# Cytochrome P450 83B1 (CYP83B1) in Arabidopsis thaliana

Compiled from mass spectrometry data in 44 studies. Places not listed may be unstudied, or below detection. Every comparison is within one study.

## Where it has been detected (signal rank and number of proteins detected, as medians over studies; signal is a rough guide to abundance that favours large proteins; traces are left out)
- root — #820 of 5700 (6 studies, 620 to 980)
- leaf epidermis (Arabidopsis thaliana with Fusarium graminearum) — #780 of 3600 (1 study)
- leaf epidermis — #1000 of 3700 (1 study)
- shoot — #1500 of 4400 (5 studies, 860 to 3600)
- seedling — #1600 of 4300 (15 studies, middle half 1000 to 2400)
- whole plant — #1700 of 4600 (5 studies, 480 to 2700)
- seed — #950 of 1400 (1 study)
- rosette — #1700 of 4600 (2 studies, 1700 to 1800)
- leaf — #1600 of 2800 (7 studies, 770 to 2200)

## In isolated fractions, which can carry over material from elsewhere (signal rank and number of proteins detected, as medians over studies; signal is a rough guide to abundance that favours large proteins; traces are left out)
- root, plasma membrane — #470 of 4800 (1 study)
- leaf, membranes — #270 of 1500 (1 study)

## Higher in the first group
- chromatin-enriched fraction of 5-day-old etiolated Arabidopsis thaliana Col-0 seedling shoots; low phosphate with jasmonic acid vs control medium: quantified only in WT low Pi+JA (n=3)
- leaves of 5-week-old Arabidopsis thaliana Col-0 plants; 8 h high light vs normal light: 3.1-fold (n=4)
- 10-day-old Arabidopsis thaliana Col-0 seedlings grown in liquid culture; flg22 (3 h) vs untreated: 3.9-fold (n=4)
- 10-day-old Arabidopsis thaliana Col-0 seedlings grown in liquid culture; flg22 (16 h) vs untreated: 4.3-fold (n=3)
- whole Arabidopsis thaliana plants; var1-1 mutant vs wild type, under cold stress at 12 °C: 2.7-fold (n=3)
- shoots of 14-day-old Arabidopsis thaliana seedlings grown on MS Gelzan plates; proUBQ10::sfGFP-MfnG (OMY-producing) vs wild type: 1.9-fold (n=3)

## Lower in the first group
- seeds of Arabidopsis thaliana Col-0; 72 h vs 48 h after imbibition: 3.5-fold (n=3)
- seeds of Arabidopsis thaliana accession Cvi-0 vs seeds of Arabidopsis thaliana accession Col-0; Cvi-0 vs Col-0, imbibed seeds, polysomal fraction: 120-fold (n=3)
- whole seedlings of Arabidopsis thaliana Col-0 grown 3 days in the dark; 24 h white light vs 0 h (etiolated): 2.4-fold (n=3)
- whole seedlings of Arabidopsis thaliana Col-0 grown 3 days in the dark; 48 h white light vs 0 h (etiolated): 2.7-fold (n=3)
- whole seedlings of Arabidopsis thaliana Col-0 grown 3 days in the dark; 72 h white light vs 0 h (etiolated): 1.7-fold (n=3)
- whole seedlings of Arabidopsis thaliana Col-0 grown 3 days in the dark; 96 h white light vs 0 h (etiolated): 1.6-fold (n=3)
- 15-day-old Arabidopsis thaliana Col-0 seedlings grown on MS agar with 1% sucrose; cycloheximide (24 h) vs no cycloheximide (24 h), wild type: 1.8-fold (n=5)
- Arabidopsis thaliana Col-0 plants; carbon starvation vs control with carbon: 3.7-fold (n=4)
- Arabidopsis thaliana plants; carbon starvation vs control with carbon, in atg7 knockout: 2.2-fold (n=4)
- Arabidopsis thaliana plants; carbon starvation vs control with carbon, in atg8 nine-gene mutant: 2.1-fold (n=4)

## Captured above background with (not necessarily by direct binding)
- click-enriched newly synthesized proteins from Arabidopsis thaliana seedlings; AHA-labelled click enrichment vs no-AHA control: 2.6-fold (n=4)
- streptavidin pull-downs from 7-day-old Arabidopsis thaliana seedlings expressing TurboID-Venus-ROP6 vs streptavidin pull-downs from 7-day-old Arabidopsis thaliana seedlings expressing TurboID-YFP; TurboID-ROP6 pull-down vs TurboID-YFP alone, both mock-treated: 4.8-fold (n=3)

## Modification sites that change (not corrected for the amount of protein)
- K283 ubiquitination (K-ε-GG) (O65782): 10-day-old Arabidopsis thaliana seedlings; dexamethasone (10 µM, 6 h, VND7 induction) vs mock, in VND7-VP16-GR line: 1.6-fold lower (n=4)
- K59 ubiquitination (K-ε-GG) (O65782): 10-day-old Arabidopsis thaliana seedlings; dexamethasone (10 µM, 6 h, VND7 induction) vs mock, in VND7-VP16-GR line: quantified only in VND7 mock (n=4)
- K88 ubiquitination (K-ε-GG) (O65782): 10-day-old Arabidopsis thaliana seedlings; dexamethasone (10 µM, 6 h, VND7 induction) vs mock, in VND7-VP16-GR line: 1.6-fold lower (n=4)